Title: At3g03980 – NADPH-dependent aldehyde reductase-like protein, chloroplastic, Arabidopsis thaliana [Q9SQR4]

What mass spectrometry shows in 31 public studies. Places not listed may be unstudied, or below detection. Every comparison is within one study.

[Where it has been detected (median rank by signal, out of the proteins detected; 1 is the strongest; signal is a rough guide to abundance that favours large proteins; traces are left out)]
- seedling (Arabidopsis thaliana with Actinacidiphila cocklensis) — no. 1200 of 2400 (1 study)
- seedling (Arabidopsis thaliana with Actinacidiphila bryophytorum) — no. 1200 of 2400 (1 study)
- seedling — no. 1800 of 4700 (11 studies, middle half 1600 to 2200)
- cell suspension culture — no. 2000 of 4800 (1 study)
- rosette — no. 2000 of 4600 (2 studies, 1700 to 2200)
- cultured cells — no. 2000 of 4700 (2 studies, 1500 to 2500)
- whole plant — no. 2100 of 4600 (5 studies, 1500 to 2800)
- leaf — no. 1800 of 3200 (5 studies, 1600 to 2900)
- shoot — no. 2500 of 6000 (3 studies, 2100 to 4200)
- seed — no. 3200 of 7800 (1 study)
- root — no. 3500 of 7600 (3 studies, 1200 to 3800)

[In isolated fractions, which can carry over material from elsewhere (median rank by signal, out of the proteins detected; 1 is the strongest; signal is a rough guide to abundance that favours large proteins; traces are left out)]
- cell suspension culture, soluble fraction — no. 1200 of 6000 (1 study)

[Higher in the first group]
- whole seedlings of Arabidopsis thaliana Col-0 grown 3 days in the dark | 24 h white light vs 0 h (etiolated) | 1.7× (n=3)
- whole seedlings of Arabidopsis thaliana Col-0 grown 3 days in the dark | 72 h white light vs 0 h (etiolated) | 1.9× (n=3)
- whole seedlings of Arabidopsis thaliana Col-0 grown 3 days in the dark | 96 h white light vs 0 h (etiolated) | 1.9× (n=3)
- 3-day-old Arabidopsis thaliana seedlings | bpg2-2 mutant vs wild type | 2.1× (n=3)
- whole Arabidopsis thaliana plants | var1-1 mutant vs wild type, under cold stress at 12 °C | 2.1× (n=3)
- Arabidopsis thaliana Col-0 plants | carbon starvation vs control with carbon | 1.5× (n=4)
- Arabidopsis thaliana plants | carbon starvation vs control with carbon, in atg5 knockout | 1.5× (n=4)
- Arabidopsis thaliana plants | carbon starvation vs control with carbon, in atg7 knockout | 1.6× (n=4)
- Arabidopsis thaliana plants | carbon starvation vs control with carbon, in atg8 nine-gene mutant | 1.9× (n=4)

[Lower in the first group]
- Arabidopsis thaliana Col-0 plants | nitrogen starvation vs control with nitrogen | 1.7× (n=4)